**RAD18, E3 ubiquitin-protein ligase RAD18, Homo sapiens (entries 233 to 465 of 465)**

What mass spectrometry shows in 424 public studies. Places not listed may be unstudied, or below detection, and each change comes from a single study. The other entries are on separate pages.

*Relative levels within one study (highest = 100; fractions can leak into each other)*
fractions of neural stem cells: nucleus 100, whole 21, cytosol 9
K562 cells 100, NOMO-1 cells 72, MOLM-16 cells 50
fractions of HEK293T cells: REEP5-positive ER membrane vesicles 100, whole 65, microsomes 41
fractions of HEK293T cells: whole 100, microsomes 51, SEC61b-positive ER membrane vesicles 46

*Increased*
human 22Rv1 prostate cancer cells vs human RWPE-1 benign prostate epithelial cells | 22Rv1 prostate cancer cells vs benign RWPE-1 cells, both in MEM | 3.1x (n=3)
FACS-purified hCD45+ hCD33+ leukemic blasts from acute myeloid leukemia | second-passage xenograft vs primary sample | quantified only in Xenograft P2 (n=5)
primary B cells isolated from human peripheral blood and cultured | EBV infection (2 days) vs uninfected | 1.6x (n=3)
primary B cells isolated from human peripheral blood and cultured | EBV infection (4 days) vs uninfected | 3.9x (n=3)
primary B cells isolated from human peripheral blood and cultured | EBV infection (7 days) vs uninfected | 3x (n=3)
primary B cells isolated from human peripheral blood and cultured | EBV infection (14 days) vs uninfected | 2.3x (n=3)
primary B cells isolated from human peripheral blood and cultured | EBV infection (28 days) vs uninfected | 2.1x (n=3)
human Calu-3 lung adenocarcinoma cells | alpha variant SARS-CoV-2 (7 days) vs not infected | 1.4x (n=3)
human HCCLM3 hepatocellular carcinoma cells | TGFB1 (10 ng/mL, 48 h) vs untreated | 1.9x (n=3)
crude chromatin fraction of human HEK293 cells | heat shock vs control | 2.9x (n=3)
crude chromatin fraction of human HEK293 cells | heat shock followed by recovery vs control | 2.3x (n=3)
human HMC3 microglial cells | narciclasine (24 h) vs DMSO | 1.6x (n=3)
human HT-1080 cells | NCGC-6782 (1 µM, 24 h) vs DMSO | 2x (n=4)
human hTERT-RPE-1 cells synchronised with palbociclib | 6 h (S phase) vs 0 h after release from palbociclib arrest | 1.5x (n=2)
human hTERT-RPE-1 cells synchronised with palbociclib | 10 h (G2) vs 0 h after release from palbociclib arrest | 1.6x (n=2)
human hTERT-RPE-1 cells synchronised with palbociclib | 15 h (M/early G1) vs 0 h after release from palbociclib arrest | 1.6x (n=2)
human induced pluripotent stem cells 201B7 vs human dermal fibroblasts HDF1388 in culture | iPSC 201B7 vs parental dermal fibroblasts | quantified only in iPSC (n=3)
human K029A melanoma cells | chronic BRAF-inhibitor resistant vs parental, both DMSO-treated | 3.8x (n=3)
early-stage non-small cell lung cancer tumours | large cell neuroendocrine carcinoma vs adenocarcinoma | 1.8x (n=10)
human MiaPaCa-2 pancreatic cancer cells | FT709 (10 µM, 24 h) vs DMSO | 3.1x (n=6)
human PaTu-8902 pancreatic cancer cells | 500 nM brequinar (7 days) vs DMSO | 1.3x (n=3)
human PaTu-8902 pancreatic cancer cells | 5 uM brequinar (7 days) vs DMSO | 1.5x (n=3)
human PC3 prostate cancer cells vs human RWPE-1 benign prostate epithelial cells | PC3 prostate cancer cells vs benign RWPE-1 cells, both in MEM | 3.3x (n=3)
human induced pluripotent stem cell-derived retinal pigment epithelium monolayers | 12 h after enzymatic dissociation vs undissociated monolayer | 1.6x (n=3)
human induced pluripotent stem cell-derived retinal pigment epithelium monolayers | 48 h after enzymatic dissociation vs undissociated monolayer | 2x (n=3)
human THP-1 cells | Semliki Forest virus infection vs mock | 3x (n=4)
human U-2 OS osteosarcoma cells | 32 °C vs 37 °C in non-silencing control cells | 1.7x (n=4)
human U-2 OS osteosarcoma cells | 32 °C vs 37 °C in CPSF6 knockdown cells | 2x (n=4)
chromatin fraction of human U2OS cells | H2O2 (5 min) vs untreated | 1.6x (n=4)
chromatin fraction of human U2OS cells | H2O2 (20 min) vs untreated | 1.6x (n=4)
chromatin fraction of human U2OS cells | H2O2 (60 min) vs untreated | 1.8x (n=4)

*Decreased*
human 1BR3-hTERT immortalized fibroblasts | 6 Gy irradiation (48 h) vs untreated, in PBRM1 knockout cells | 4.7x (n=2)
human 22Rv1 prostate cancer cells | PeS-9 (4 µM, 48 h) vs DMSO vehicle | 2.1x (n=3)
human A431 epidermoid carcinoma cells | gefitinib (48 h) vs untreated, both with control siRNA | 1.4x (n=3)
human A431 epidermoid carcinoma cells | gefitinib (48 h) vs untreated, both with BCL6 siRNA | 1.3x (n=3)
human A549 lung adenocarcinoma cells | bleomycin (60 ug/mL, 72 h) vs DMSO control | 1.9x (n=5)
human A549 cells | influenza A virus infection (18 h) vs mock | 1.7x (n=3)
primary human intrahepatic cholangiocytes grown in culture | 3 µM Compound X (18 h) vs DMSO vehicle | 1.7x (n=3)
10-week cortical organoids differentiated from human induced pluripotent stem cells vs human induced pluripotent stem cells (UCLiOO017-A-1 line) | cortical organoids (IDMA medium) vs undifferentiated iPSCs | quantified only in iPSC (n=3)
cultured human cells | covalent PIN1 inhibitor CL41 vs DMSO | 1.6x (n=2)
cultured human cells | covalent PIN1 inhibitor CL71 vs DMSO | 1.5x (n=2)
cultured human cells | STM METTL3 inhibitor vs DMSO | 1.4x (n=4)
human cultured cells | cysteine vs untreated | 1.5x (n=3)
human neural stem cells differentiated in culture for 14 days vs human neural stem cells in culture | 14 days of differentiation (PBS) vs undifferentiated | 2.5x (n=3)
embryoid bodies differentiated from human H9 embryonic stem cells vs human H9 embryonic stem cells | embryoid body differentiation vs undifferentiated stem cells | 1.5x (n=3)
embryoid bodies differentiated from human HS980 embryonic stem cells vs human HS980 embryonic stem cells | embryoid body differentiation vs undifferentiated stem cells | 1.5x (n=3)
patient-derived GNS166 glioma stem cells cultured as adherent neural stem cell cultures | 5 µM FRB44 vs untreated | 2.3x (n=4)
patient-derived GNS166 glioma stem cells cultured as adherent neural stem cell cultures | 5 µM FRB56 vs untreated | 2.2x (n=4)
human GSC456 glioblastoma stem cells | YRDC knockdown vs control knockdown, both in high threonine medium | 1.5x (n=4)
human HCC827 lung adenocarcinoma cells | gefitinib-resistant HCC827/GR vs parental HCC827 | quantified only in HCC827 parental (n=3)
human HEK293T cells | chronic heat stress 39 °C for 4 days vs 37 °C, wild type | 1.7x (n=3)
human HEK293T cells | chronic heat stress 39 °C for 4 days vs 37 °C, Hsp90α knockout | 2.3x (n=3)
human HEK293T cells | chronic heat stress 39 °C for 1 day vs 37 °C, Hsp90β knockout | 2.1x (n=3)
human HEK293T cells | chronic heat stress 39 °C for 4 days vs 37 °C, Hsp90β knockout | 2x (n=3)
AIFM1 complex size-exclusion fractions (100-200 kDa) of lysates from human HEK293T cells | AIFM1 knockout vs wild type | 1.6x (n=4)
human HEK293T cells | MG132 vs DMSO in cysteine-free medium | 1.9x (n=4)
human HL-60 acute myeloid leukemia cells | venetoclax-azacitidine resistant subline vs parental | 1.6x (n=4)
human HT-1080 fibrosarcoma cells | RSL3 vs vehicle (DMSO) | 1.6x (n=3)
human HT29 colorectal cancer cells | PHD2 and GSTP1 double knockout vs control | 2.5x (n=3)
human Huh7 cells | 10 µM DUBTAC A1 (48 h) vs DMSO | 1.9x (n=3)
human Huh7.5 hepatoma cells transduced with lentivirus | Zika virus infection vs mock, in empty-vector control cells | quantified only in control mock (n=4)
NP-40-soluble fraction of human IMR90 lung fibroblasts | replicative senescent vs proliferative | 2.1x (n=4)
total lysate of human IMR90 lung fibroblasts | replicative senescent vs proliferative | quantified only in Proliferative (n=4)
proliferative early-passage human IMR90 lung fibroblasts | Inflachromene (5 days) vs untreated | quantified only in untreated (n=3)
proliferative early-passage human IMR90 lung fibroblasts | DMAG-17 (3 days) vs untreated | 1.9x (n=3)
proliferative early-passage human IMR90 lung fibroblasts | serum starvation (0.01% FBS, 1 day) vs complete medium | quantified only in untreated (n=3)
proliferative early-passage human IMR90 lung fibroblasts | hydrogen peroxide (2 h, lysed 24 h later) vs untreated | 2.3x (n=3)
human IMR90 lung fibroblasts | replicative senescence vs proliferative cells | 1.8x (n=4)
human IMR90 lung fibroblasts | replicative senescence vs proliferative | 1.5x (n=4)
induced hepatocytes differentiated from human iPSCs in culture vs human induced pluripotent stem cells | induced hepatocytes vs iPSCs, both control | quantified only in iPSC control (n=5)
human hiPSC-derived Ngn2-induced neurons vs human hiPSCs | Ngn2-induced neurons (18 days) vs hiPSCs | 13x (n=2)
H9 human embryonic stem cells differentiating into induced neurons by NGN2 induction | day 2 vs day 0 of neuronal differentiation | 1.4x (n=2)
H9 human embryonic stem cells differentiating into induced neurons by NGN2 induction | day 4 vs day 0 of neuronal differentiation | 2x (n=2)
H9 human embryonic stem cells differentiating into induced neurons by NGN2 induction | day 6 vs day 0 of neuronal differentiation | 2.3x (n=2)
H9 human embryonic stem cells differentiating into induced neurons by NGN2 induction | day 8 vs day 0 of neuronal differentiation | 2.2x (n=2); this study has 2 more such comparisons
human iPSC-derived cells carrying doxycycline-inducible NGN2, cultured feeder-free | day 7 of neuronal induction vs undifferentiated iPSCs | quantified only in iPSC (n=3)
human iPSC-derived cells carrying doxycycline-inducible NGN2, cultured feeder-free | day 14 of neuronal induction vs undifferentiated iPSCs | 6.6x (n=3)
human iPSC-derived endothelial cells vs human induced pluripotent stem cells | iPSC-derived endothelial cells (day 21) vs undifferentiated iPSCs | quantified only in iPSC (n=3)
human induced pluripotent stem cells differentiated into keratinocytes in culture | day 17 of differentiation vs day 0 | 3.7x (n=5)
human KOLF2.1J iPSCs differentiated into neurons in culture | day 7 of neuronal differentiation vs undifferentiated iPSCs | 3.4x (n=5)
human KOLF2.1J iPSCs differentiated into neurons in culture | day 14 of neuronal differentiation vs undifferentiated iPSCs | 9.4x (n=5)
human NGN3-inducible iPSC-derived neurons (NGN3m line) differentiated in culture | day 5 vs day 0 of doxycycline-induced NGN3 differentiation | quantified only in Day 0 (n=3)
human NGN3-inducible iPSC-derived neurons (NGN3m line) differentiated in culture | day 5 vs day 3 of doxycycline-induced NGN3 differentiation | quantified only in Day 3 (n=3)
human Ff-I01 iPSCs differentiated into hepatocyte-like cells in 2D culture | day 4 of differentiation vs day 0 iPSCs | 3.1x (n=2)
human Ff-I01 iPSCs differentiated into hepatocyte-like cells in 2D culture | day 7 of differentiation vs day 0 iPSCs | 2.3x (n=3)
human Ff-I01 iPSCs differentiated into hepatocyte-like cells in 2D culture | day 9 of differentiation vs day 0 iPSCs | 2.6x (n=3)
human Ff-I01 iPSCs differentiated into hepatocyte-like cells in 2D culture | day 11 of differentiation vs day 0 iPSCs | 3.8x (n=3); this study has 3 more such comparisons
human K029A melanoma cells | pitavastatin (24 h) vs DMSO, in BRAF-inhibitor resistant cells | 1.4x (n=3)
human K562 cells with SNORD98 gene inactivated | PMA vs untreated, in SNORD98-inactivated cells | quantified only in SNORD98 KO untreated (n=4)
NP-40-soluble proteins of human K562 cells | heat shock (0 h recovery) vs mock shock | 2x (n=3)
NP-40-soluble proteins of human K562 cells | heat shock (1 h recovery) vs mock shock | 1.8x (n=3)
NP-40-soluble proteins of human K562 cells | heat shock (2 h recovery) vs mock shock | 1.8x (n=3)
NP-40-soluble proteins of human K562 cells | heat shock (3 h recovery) vs mock shock | 1.8x (n=3)
human K562 cells | 10-fold excess cysteine vs complete medium (24 h) | 1.7x (n=4)
human LNCaP cells grown in charcoal-stripped serum medium | 10 nM R1881 vs ethanol vehicle | 2.3x (n=3)
human LNCaP cells | compound T (48 h) vs DMSO | 2.7x (n=3)
human MCF7 breast cancer cells | STARD7 shRNA knockdown vs control shRNA | 2.7x (n=3)
human MDA-MB-231 breast cancer cells | CD44 siRNA knockdown vs control | 1.5x (n=3)
human MDA-MB-231 breast cancer cells | palbociclib (7 days) vs DMSO, in serum-containing medium | 5.3x (n=2)
human MDA-MB-231 breast cancer cells | palbociclib (7 days) vs DMSO, serum-free medium for the last 24 h | 3.2x (n=3)
human MDA-MB-231 triple-negative breast cancer cells | radioresistant vs parental (radiosensitive) | 3.3x (n=3)
Mel-167 circulating melanoma tumor cell line with doxycycline-inducible CTTN shRNA | doxycycline-induced CTTN knockdown vs uninduced | 2.1x (n=3)
human MM.1S multiple myeloma cells | palbociclib (24 h) vs DMSO | 1.6x (n=2)
human MM.1S multiple myeloma cells | YKL-06-102 (24 h) vs DMSO | 1.4x (n=2)
human NB1 neuroblastoma cells | ALKAL2 with lorlatinib vs ALKAL2 alone, 24 h | 2.9x (n=2)
human NCI-H1944 lung adenocarcinoma cells | IFN-γ (48 h) vs no IFN-γ, both with negative control siRNA | 1.6x (n=3)
human NCI-H1944 lung adenocarcinoma cells | IFN-γ (24 h) vs no IFN-γ, both with PTP4A1 siRNA | 1.3x (n=3)
human NCI-H1944 lung adenocarcinoma cells | IFN-γ (48 h) vs no IFN-γ, both with PTP4A1 siRNA | 2.6x (n=3)
3D neural stem cell spheroids derived from human SBAD2 iPSCs by neural induction vs human SBAD2 induced pluripotent stem cells | day 21 neural stem cells vs day 0 iPSCs | quantified only in hiPSC D0 (n=5)
human OCI-Ly18 diffuse large B cell lymphoma cells | DOT1L inhibitor plus EZH2 inhibitor vs DMSO | 1.7x (n=4)
human OMM2.5 uveal melanoma cells expressing Cas9 with a doxycycline-inducible CDS2 sgRNA | doxycycline-induced CDS2 knockout vs DMSO vehicle | 2.7x (n=3)
human PANC-1 pancreatic cancer cells | RMC-7977 (24 h) vs DMSO | 1.8x (n=3)
human PANC-1 pancreatic cancer cells | RMC-7977 (168 h) vs DMSO | 3.7x (n=3)
human PC3 cells | compound T (48 h) vs DMSO | 3.7x (n=3)
human PC-3 prostate cancer cells | β-boswellic acid (50 µM, 48 h) vs untreated | 3.3x (n=3)
patient-derived organoids from metastatic prostate cancer (line B110L) | olaparib plus abiraterone vs olaparib alone (24 h) | 1.6x (n=2)
human RC-K8 lymphoma cell clones | ZNF217 knockout vs wild type | 1.4x (n=4)
human RD-ES Ewing sarcoma cells with doxycycline-inducible EWSR1-FLI1 shRNA | doxycycline-induced EWSR1-FLI1 knockdown vs untreated | 1.7x (n=3)
human SH-SY5Y neuroblastoma cells | retinoic acid then retinoic acid plus TPA in 10% FBS for 6 days vs undifferentiated | 5.2x (n=3)
human SH-SY5Y neuroblastoma cells | retinoic acid in 3% FBS for 6 days vs undifferentiated | 1.6x (n=3)
human SH-SY5Y neuroblastoma cells | retinoic acid then retinoic acid plus TPA in 3% FBS for 6 days vs undifferentiated | 2.5x (n=3)
human SH-SY5Y neuroblastoma cells | differentiation for 10 days vs undifferentiated, wild type | 11x (n=3)
human SK-MEL-2 melanoma cells | CDS2 knockout vs control sgRNA | 1.5x (n=4)
human SU-DHL-6 diffuse large B cell lymphoma cells | DOT1L inhibitor plus EZH2 inhibitor vs DMSO | 1.5x (n=4)
human SW1222 colorectal cancer cells | hypoxia vs normoxia, both at pH 7.4 | 1.5x (n=3)
human SW1222 colorectal cancer cells | hypoxia vs normoxia, both at pH 6.4 | 3.4x (n=3)
human SW1222 colorectal cancer cells | acidic pH 6.4 vs pH 7.4, both in hypoxia | 2.5x (n=3)
human THP-1 monocytic cells | 40 nM bis-HTE-dd-cGAMP for 18 h vs untreated | 2.1x (n=4)
human naive pluripotent stem cells differentiated in 2D culture toward trophectoderm | 2% DMSO vs N2B27 medium without DMSO | 2.2x
human U1 promonocytic cells latently infected with HIV-1 | prostratin vs untreated | 1.3x (n=3)
human U2OS osteosarcoma cells | Nutlin-3a (24 h) vs DMSO, in parental cells | 1.6x (n=10)
human U2OS osteosarcoma cells | Nutlin-3a (24 h) vs DMSO, in RFX7 knock-out cells | 1.8x (n=10)
human VL-17A cells (HepG2 derivative overexpressing alcohol dehydrogenase and CYP2E1) | 100 mM ethanol for 48 h vs untreated | 1.5x (n=5)
human WERI-RB1 retinoblastoma cells | etoposide-resistant WERI-ETOR vs parental WERI-RB1 | 2.8x (n=5)

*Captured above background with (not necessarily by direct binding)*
PhastID proximity-labeling streptavidin pull-downs from human A549 cells | KRAS G12V PhastID pull-down vs no-bait control | 4.6x (n=3)
His-tag pull-downs from cultured human cells | His-VAPA pull-down vs His-GFP alone | 2.9x (n=4)
BioID streptavidin pull-downs of BirA*-ARGLU1 from human Flp-In T-REx 293 cells vs streptavidin pull-downs of BirA* control from human Flp-In T-REx 293 cells | BirA*-ARGLU1 pull-down vs BirA* alone, both vehicle-treated | 22x (n=2)
anti-IGF2BP3 or control IgG immunoprecipitates from human HCT116 cells | anti-IGF2BP3 pull-down vs control IgG, DMSO vehicle | 150x (n=3)
anti-IGF2BP3 or control IgG immunoprecipitates from human HCT116 cells | anti-IGF2BP3 pull-down with RNase wash vs control IgG, DMSO vehicle | 170x (n=3)
nascent DNA iPOND pull-downs from human HCT116 cells | EdU-biotin nascent DNA pull-down vs no biotin-azide control | quantified only in untreated (n=3)
affinity enrichments from human HEK293 cell extracts | ubiquitin bait vs empty beads | 480x (n=3)
affinity enrichments from human HEK293 cell extracts | pS65-ubiquitin bait vs empty beads | 130x (n=3)
affinity enrichments from human HEK293 cell extracts | non-hydrolyzable pS65-ubiquitin bait vs empty beads | 200x (n=3)
streptavidin pull-downs from human HEK-293 cells expressing AP-ubiquitin and BirA constructs | BirA-RAD18 vs BirA control, both UV-exposed with biotin | 4x (n=3)
GFP-Trap pull-downs from nuclear-enriched extracts of human HEK293 Flp-In T-REx cells | eGFP-FAN1 pull-down vs parental cells without GFP-FAN1 | quantified only in eGFP-FAN1 bait (n=4)
endogenous immunoprecipitations from human HEK293T cells | SETD1A IP vs IgG control IP | quantified only in SETD1A IP (n=3)
Strep-Tactin pull-downs from human HEK293T cell lysate | ubiquitin pull-down vs empty beads | 1800x (n=3)
human 293T cells | organic solvent extraction followed by Ti4+-IMAC capture vs total cell lysate | 15x (n=3)
Strep-Tactin pull-downs from human HEK293T whole cell extract | Strep-tagged ubiquitin pull-down vs empty beads | 68x (n=3)
anti-GFP pull-downs from human HEK293T cells transiently expressing GFP-fusion proteins | GFP-TRIB3 pull-down vs GFP alone | 11x (n=3)
anti-GFP pull-downs from human HEK293T cells transiently expressing GFP-fusion proteins | GFP-TRIB3 C-terminal deletion pull-down vs GFP alone | 13x (n=3)
streptavidin pull-downs from human HEK293T (Flp-In T-REx 293) cells with tetracycline-induced expression of the biotin ligase BirA*, grown with biotin | PSMA4-BirA* pull-down vs BirA* alone | 3x (n=4)
streptavidin-bead pull-downs from human HEK293T cell lysate | nucleosome pull-down vs empty beads | quantified only in nucleosome (n=3)
streptavidin-bead pull-downs from human HEK293T cell lysate | chromatosome (unmodified H1.2) pull-down vs empty beads | quantified only in chromatosome unmodified (n=3)
ChIP pull-downs of crosslinked chromatin from human Jurkat cells | MYB ChIP vs IgG ChIP, both DMSO-treated | 2.2x (n=4)
anti-V5 pull-downs from human OVCAR5 ovarian cancer cells | V5-CT45 pull-down vs V5 alone | quantified only in OVCAR5 V5-CT45 (n=3)
streptavidin pull-downs of biotinylated proteins from human RKO cells expressing TurboID-TRIM52 vs streptavidin pull-downs of biotinylated proteins from human RKO cells expressing TurboID-EGFP | TurboID-TRIM52 pull-down vs TurboID-EGFP pull-down, both with epoxomicin | 4.5x (n=3)
affinity enrichments from human SH-SY5Y cell extracts | ubiquitin bait vs empty beads | 210x (n=3)
affinity enrichments from human SH-SY5Y cell extracts | pS65-ubiquitin bait vs empty beads | 58x (n=3)
affinity enrichments from human SH-SY5Y cell extracts | non-hydrolyzable pS65-ubiquitin bait vs empty beads | 85x (n=3)
BioID proximity-labelled proteins from human T-REx HEK293 cells | NS5 BioID vs negative control | 5x (n=4)
Ni-NTA pull-downs of RNF4-TULIP2 constructs from human U2OS cells | RNF4-TULIP2 pull-down vs RNF4-TULIP2-ΔGG pull-down | 11000x (n=2)
streptavidin pull-downs from human U2OS Flp-In T-REx cells expressing TurboID fusions, induced with tetracycline for 24 h | TurboID-Δ40p53α pull-down vs TurboID alone | quantified only in Δ40p53α (n=3)
RIME chromatin pull-downs from human VCaP cells | SUMO2/3 pull-down vs IgG control pull-down, vehicle-treated | 12x (n=3)

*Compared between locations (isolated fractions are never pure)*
Homo sapiens CD4+ T cells | nucleus vs cytosol, resting cells | 4.8x higher (n=3)
Homo sapiens cultured cells | nucleus vs cytoplasm in mock-infected cells | 16x higher (n=4)
Homo sapiens | fibroblasts vs iPSCs | 2.6x lower (n=3)
Homo sapiens | foreskin fibroblasts vs H9 embryonic stem cells | 1.5x lower (n=3)
Homo sapiens | foreskin fibroblasts vs HS980 embryonic stem cells | 1.3x lower (n=3)
Homo sapiens | immortalized HCMEC/D3 cells vs primary HBMVEC | 4x higher (n=3)
Homo sapiens HEK293F cells | nuclear fraction vs cytoplasmic fraction | 5.9x higher (n=4)
human HEK293T cells expressing cleavable epitope-tagged REEP5 | microsomes vs cell lysate | 1.7x lower (n=3)
human HEK293T cells expressing cleavable epitope-tagged SEC61b | microsomes vs cell lysate | 2x lower (n=3)
Homo sapiens | HUVECs vs iPSCs | quantified only in iPSC (n=3)
human neural stem cells | nucleus vs whole cell input | 4.7x higher (n=4)
human neural stem cells | nucleus vs cytosol | 10x higher (n=4)
Homo sapiens | RKO cells vs iPSCs | 2.5x higher (n=3)

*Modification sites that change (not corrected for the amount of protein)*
K376 ubiquitination (diGly remnant on lysine) (Q9NS91): human SH-SY5Y cells | CCNF knockout vs wild type | 1.6x lower (n=4)
S103 phosphorylation (Q9NS91): human BL-2 Burkitt lymphoma cells | 30 min anti-IgM stimulation vs unstimulated, both with DMSO solvent | 1.4x higher (n=2)
S103 phosphorylation (Q9NS91): FACS-sorted erythroid cells from in vitro differentiation of human CD34+ hematopoietic stem and progenitor cells | orthochromatic stage vs polychromatophilic stage | 6.6x lower (n=4)
S103 phosphorylation (Q9NS91): human HCT116 cells | Salmonella infection (2 h) vs uninfected | 1.7x lower (n=3)
S103 phosphorylation (Q9NS91): human Jurkat T cells | activation for 6 h vs unstimulated | 1.7x higher (n=3)
S103 phosphorylation (Q9NS91): human PANC-1 pancreatic carcinoma cells | vvDD-IL2 vaccinia virus infection vs mock | 1.8x lower (n=4)
S103 phosphorylation (Q9NS91): human pancreatic ductal adenocarcinoma cells | copanlisib (24 h) vs vehicle control (24 h) | 2x lower (n=3)
S103 phosphorylation (Q9NS91): human pancreatic ductal adenocarcinoma cells | copanlisib plus subasumstat (24 h) vs vehicle control (24 h) | 1.9x lower (n=3)
S103 phosphorylation (Q9NS91): human RPE-1 retinal pigment epithelial cells | DYRK1A(WT)-SFB overexpression vs parental | 2.6x lower (n=4)
S103 phosphorylation (Q9NS91): human RPE-1 retinal pigment epithelial cells | kinase-dead DYRK1A(K188R)-SFB vs wild-type DYRK1A-SFB overexpression | 2.4x higher (n=4)
S103 phosphorylation (Q9NS91): human pluripotent stem cells differentiating into cerebral organoids | 4 days vs 0 min of differentiation | 1.4x lower (n=4)
S103 phosphorylation (Q9NS91): human pluripotent stem cells differentiating into cerebral organoids | 8 days vs 0 min of differentiation | 1.7x lower (n=4)
S103 phosphorylation (Q9NS91): human U2OS osteosarcoma cells | ionizing irradiation vs untreated, RNA-Bee lysis | 2.8x lower (n=3)
S103 phosphorylation (Q9NS91): human WM239a melanoma cells stably expressing BRAF V600E | trametinib (1 µM, 2 h) vs DMSO | 6.2x lower (n=4)
S125 phosphorylation (Q9NS91): human BL-2 Burkitt lymphoma cells | 30 min anti-IgM stimulation vs unstimulated, both with DMSO solvent | 1.7x lower (n=2)
S142 phosphorylation (Q9NS91): human liver cancer cells | PIM3 overexpression vs control | 2.4x higher (n=3)
S158 phosphorylation (Q9NS91): FACS-sorted erythroid cells from in vitro differentiation of human CD34+ hematopoietic stem and progenitor cells | orthochromatic stage vs polychromatophilic stage | 3.5x lower (n=4)
S158 phosphorylation (Q9NS91): human PANC-1 pancreatic carcinoma cells | vvDD-IL2 vaccinia virus infection vs mock | 1.5x lower (n=4)
S158 phosphorylation (Q9NS91): human pluripotent stem cells differentiating into cerebral organoids | 4 days vs 0 min of differentiation | 1.7x lower (n=4)
S158 phosphorylation (Q9NS91): human pluripotent stem cells differentiating into cerebral organoids | 8 days vs 0 min of differentiation | 2.2x lower (n=4)
S174 phosphorylation (Q9NS91): human DLD-1 cells | 10% serum (10 min) vs untreated | 2.4x higher (n=4)
S322 phosphorylation (Q9NS91): human RPE-1 retinal pigment epithelial cells | DYRK1A(WT)-SFB overexpression vs parental | 2.3x lower (n=4)
S322 phosphorylation (Q9NS91): human RPE-1 retinal pigment epithelial cells | kinase-dead DYRK1A(K188R)-SFB vs wild-type DYRK1A-SFB overexpression | 2.3x higher (n=4)
S322 phosphorylation (Q9NS91): human pluripotent stem cells differentiating into cerebral organoids | 8 days vs 0 min of differentiation | 1.8x lower (n=4)
S471 phosphorylation (Q9NS91): human 5637 bladder cancer cells | hypoxia and glucose deprivation vs normoxia and glucose-replete | 1.8x lower (n=3)
S471 phosphorylation (Q9NS91): FACS-sorted erythroid cells from in vitro differentiation of human CD34+ hematopoietic stem and progenitor cells | orthochromatic stage vs polychromatophilic stage | 2x lower (n=4)
S471 phosphorylation (Q9NS91): human NCI-H358 lung cancer cells | MRTX1257 (24 h) vs DMSO | 1.7x lower (n=4)
S471 phosphorylation (Q9NS91): human MIA PaCa-2 pancreatic cancer cells | MRTX1257 (24 h) vs DMSO | 1.3x lower (n=4)
S471 phosphorylation (Q9NS91): human PANC-1 pancreatic carcinoma cells | vvDD-IL2 vaccinia virus infection vs mock | 1.6x lower (n=4)
S471 phosphorylation (Q9NS91): human pancreatic ductal adenocarcinoma cells | copanlisib (24 h) vs vehicle control (24 h) | 2x lower (n=3)
S471 phosphorylation (Q9NS91): human pancreatic ductal adenocarcinoma cells | copanlisib plus subasumstat (24 h) vs vehicle control (24 h) | 1.8x lower (n=3)
S471 phosphorylation (Q9NS91): human RPE1 epithelial cells | DYRK1B-SFB overexpression (doxycycline, 36 h) vs DYRK1B control line | 2x lower (n=2)
S471 phosphorylation (Q9NS91): human RPE-1 retinal pigment epithelial cells | DYRK1A(WT)-SFB overexpression vs parental | 3.6x lower (n=4)
S471 phosphorylation (Q9NS91): human RPE-1 retinal pigment epithelial cells | kinase-dead DYRK1A(K188R)-SFB vs wild-type DYRK1A-SFB overexpression | 3.9x higher (n=4)
S471 phosphorylation (Q9NS91): human SW-480 colorectal adenocarcinoma cells | LB-100 (4 µM, 12 h) vs untreated | 1.7x lower (n=4)
S471 phosphorylation (Q9NS91): human SW837 colorectal cancer cells | MRTX1257 (24 h) vs DMSO | 1.5x lower (n=4)
S471 phosphorylation (Q9NS91): human SW837 colorectal cancer cells | MRTX1257 (72 h) vs DMSO | 1.9x lower (n=4)
S471 phosphorylation (Q9NS91): human U251 glioblastoma cells | 10 µM ALGERNON (72 h) vs untreated | 1.9x higher (n=4)
S471 phosphorylation (Q9NS91): orthotopic xenograft tumours of human HPAF-II pancreatic cancer cells in NSG mice | ETC-159 (56 h) vs vehicle | 2.6x lower (n=5)
S99 phosphorylation (Q9NS91): human 5637 bladder cancer cells | hypoxia and glucose deprivation vs normoxia and glucose-replete | 2.5x lower (n=3)
S99 phosphorylation (Q9NS91): human BE(2)-C MYCN-amplified neuroblastoma cells | vincristine vs untreated | 2.5x lower (n=3)
S99 phosphorylation (Q9NS91): FACS-sorted erythroid cells from in vitro differentiation of human CD34+ hematopoietic stem and progenitor cells | orthochromatic stage vs polychromatophilic stage | 7.2x lower (n=4)
S99 phosphorylation (Q9NS91): human NCI-H358 lung cancer cells | MRTX1257 (24 h) vs DMSO | 2.5x lower (n=4)
S99 phosphorylation (Q9NS91): human PANC-1 pancreatic carcinoma cells | vvDD-IL2 vaccinia virus infection vs mock | 2.1x lower (n=4)
S99 phosphorylation (Q9NS91): human pancreatic ductal adenocarcinoma cells | copanlisib (24 h) vs vehicle control (24 h) | 2.5x lower (n=3)
S99 phosphorylation (Q9NS91): human pancreatic ductal adenocarcinoma cells | copanlisib plus subasumstat (24 h) vs vehicle control (24 h) | 2.4x lower (n=3)
S99 phosphorylation (Q9NS91): human RPE-1 retinal pigment epithelial cells | DYRK1A(WT)-SFB overexpression vs parental | 3.4x lower (n=4)
S99 phosphorylation (Q9NS91): human RPE-1 retinal pigment epithelial cells | kinase-dead DYRK1A(K188R)-SFB vs wild-type DYRK1A-SFB overexpression | 3.7x higher (n=4)
S99 phosphorylation (Q9NS91): human SW-480 colorectal adenocarcinoma cells | LB-100 (4 µM, 12 h) vs untreated | 1.6x lower (n=4)
S99 phosphorylation (Q9NS91): human U2OS osteosarcoma cells | ionizing irradiation vs untreated, RNA-Bee lysis | 2.2x lower (n=3)
T118 phosphorylation (Q9NS91): human BL-2 Burkitt lymphoma cells | 30 min anti-IgM stimulation vs unstimulated, both with DMSO solvent | 3.9x lower (n=2)
T118 phosphorylation (Q9NS91): human MIA PaCa-2 pancreatic cancer cells | MRTX1257 (24 h) vs DMSO | 1.7x lower (n=4)